CCL17 (C-C motif chemokine 17), Homo sapiens

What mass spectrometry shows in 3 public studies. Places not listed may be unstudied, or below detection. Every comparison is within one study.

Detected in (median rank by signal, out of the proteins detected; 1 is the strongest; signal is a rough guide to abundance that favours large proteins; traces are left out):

  monocyte-derived mature dendritic cells	#820 of 3900 (1 study)
  mature monocyte-derived dendritic cells	#2100 of 3800 (1 study)
  mature monocyte-derived dendritic cells (Homo sapiens with human herpesvirus 1)	#2400 of 3800 (1 study)
  mature monocyte-derived dendritic cells (Homo sapiens with human herpesvirus 2)	#2500 of 3800 (1 study)
  lymphoma cell lines	#5100 of 9100 (1 study)

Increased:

  LPS (1 h) vs untreated — human monocyte-derived dendritic cells differentiated in culture from blood monocytes — 1.6x (n=5)

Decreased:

  HSV-2 infection (16 h) vs mock infection — monocyte-derived mature dendritic cells generated in culture from human blood — 57x (n=3)